**Pyruvate kinase PKLR (Pklr), Rattus norvegicus**

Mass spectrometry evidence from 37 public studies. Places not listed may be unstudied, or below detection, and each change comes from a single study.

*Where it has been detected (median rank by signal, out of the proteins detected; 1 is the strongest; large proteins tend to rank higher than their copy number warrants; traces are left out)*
- bone marrow mesenchymal stromal cells — rank 51 of 7300 (1 study)
- INS-1 cells — rank 120 of 5000 (1 study)
- INS-1 832/13 cells — rank 100 of 3200 (1 study)
- liver — rank 140 of 3000 (14 studies, middle half 84 to 310)
- PC12 cells — rank 170 of 3900 (1 study)
- primary hepatocytes — rank 160 of 2200 (1 study)
- cerebrospinal fluid — rank 290 of 990 (1 study)
- blood — rank 370 of 1400 (1 study)
- urine — rank 430 of 1900 (1 study)
- liver microtissues — rank 300 of 880 (1 study)
- INS-1E cells — rank 520 of 2500 (1 study)
- kidney — rank 960 of 4000 (6 studies, 240 to 1000)
- testis — rank 990 of 4200 (2 studies, 200 to 1800)
- kidney tubules — rank 1400 of 5900 (1 study)
- primitive heart tube — rank 2100 of 7100 (1 study)
- heart primordium — rank 2600 of 7200 (1 study)
- heart — rank 2500 of 5400 (2 studies, 890 to 4000)
- glomerulus — rank 2800 of 6200 (1 study)
- lung — rank 3400 of 7600 (2 studies, 480 to 6300)
- right atrium — rank 3300 of 5700 (1 study)
- left atrium — rank 3500 of 5600 (1 study)
- right ventricle — rank 3500 of 5300 (1 study)
- left ventricle — rank 3700 of 5400 (1 study)

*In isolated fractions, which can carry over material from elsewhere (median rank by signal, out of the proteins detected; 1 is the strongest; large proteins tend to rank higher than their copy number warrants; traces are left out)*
- liver, microsomes — rank 410 of 5400 (1 study)
- NCI-H358 cells in decellularized lung scaffold, extracellular matrix extract (Homo sapiens with Rattus norvegicus) — rank 360 of 3000 (1 study)
- juxtamedullary renal cortex, depleted of abundant proteins — rank 300 of 1500 (1 study)
- outer renal cortex, depleted of abundant proteins — rank 350 of 1500 (1 study)
- INS-1E cells, membranes — rank 1400 of 9300 (1 study)
- INS-1E cells, nucleus — rank 1700 of 9300 (1 study)

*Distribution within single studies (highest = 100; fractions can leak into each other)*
- liver 100, kidney 20, spleen 3, brain 2, down to lung 2
- skeletal muscle 100, kidney 10, testis 7, lung 3
- fractions of INS-1E cells: cytoplasm 100, whole 24, nucleus 1, membranes 1

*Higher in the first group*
- supravalvar aortic stenosis vs sham control, both sedentary — left ventricle myocardium of adult Wistar rats — 1.5x (n=10)
- ZSF1 obese HFpEF vs WKY control — liver of rats — 3.3x (n=5)

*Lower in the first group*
- bile acid diet (1% w/w, 10 days) vs control diet — colonic epithelial cells isolated from male Wistar Munich rats — 1.6x (n=5)

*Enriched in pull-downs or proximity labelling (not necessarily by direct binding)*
- Tent5a wild-type pull-down vs uninduced control pull-down — anti-HA pull-downs from rat INS-1E cells — 4.7x (n=4)
- catalytically inactive Tent5a M1 pull-down vs uninduced control pull-down — anti-HA pull-downs from rat INS-1E cells — 7.5x (n=4)

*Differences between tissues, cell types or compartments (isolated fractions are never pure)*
- brain vs liver — Rattus norvegicus — quantified only in liver (n=3)
- cytoplasm vs total lysate — Rattus norvegicus INS-1E cells — 2.8x higher (n=3)
- membrane fraction vs total lysate — Rattus norvegicus INS-1E cells — 38x lower (n=3)
- nucleus vs total lysate — Rattus norvegicus INS-1E cells — 31x lower (n=3)
- kidney vs lung — Rattus norvegicus — 7.2x higher (n=8, technical repeats)
- kidney vs liver — Rattus norvegicus — 5x lower (n=3)
- tubules vs glomeruli, after ex vivo perifusion — Rattus norvegicus — 4.3x higher (n=3)
- liver vs brain — Rattus norvegicus — 24x higher (n=8, technical repeats)
- lung vs kidney — Rattus norvegicus — 3.3x lower (n=4)
- skeletal muscle vs liver, both fresh frozen — Rattus norvegicus — 9.2x lower (n=4)
- leg muscle vs kidney — Rattus norvegicus — 11x higher (n=4)
- testis vs liver, both fresh frozen — Rattus norvegicus — 6.1x lower (n=4)
- testis vs liver — Rattus norvegicus — quantified only in liver (n=3)